== QKI, KH domain containing RNA binding (QKI), Chlorocebus sabaeus ==

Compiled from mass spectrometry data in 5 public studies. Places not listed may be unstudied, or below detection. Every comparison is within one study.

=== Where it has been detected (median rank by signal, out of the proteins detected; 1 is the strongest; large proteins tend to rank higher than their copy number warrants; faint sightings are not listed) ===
• COS-7 cells  rank 740 of 7900 (1 study)
• Vero E6 cells (Chlorocebus sabaeus with Severe acute respiratory syndrome coronavirus 2)  rank 1600 of 3400 (4 studies, 900 to 2500)
• Vero E6 cells  rank 2500 of 6100 (1 study)